**Propionate--CoA ligase (prpE) in Escherichia coli**

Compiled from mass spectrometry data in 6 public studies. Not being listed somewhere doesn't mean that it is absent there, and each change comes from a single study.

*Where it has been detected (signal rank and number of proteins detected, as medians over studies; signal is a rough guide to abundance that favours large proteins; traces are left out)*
• biofilm | no. 770 of 2100 (2 studies, 300 to 1200)

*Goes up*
• Escherichia coli BW25113 cells grown in Mueller Hinton broth, stationary phase; tolC ybjP double deletion vs wild type, stationary phase: 2.8x (n=3)

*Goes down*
• uropathogenic Escherichia coli CFT073 cells grown in MOPS glucose minimal medium; aerobic vs anaerobic growth, wild type: 5.1x (n=3)
• Escherichia coli K-12 cells growing in LB; 90 min outgrowth vs stationary phase (0 min): 12x (n=2)
• engineered E. coli strain MX203 cultures; 0.5 mM IPTG vs no IPTG, phaB plasmid: quantified only in phaB uninduced (n=3)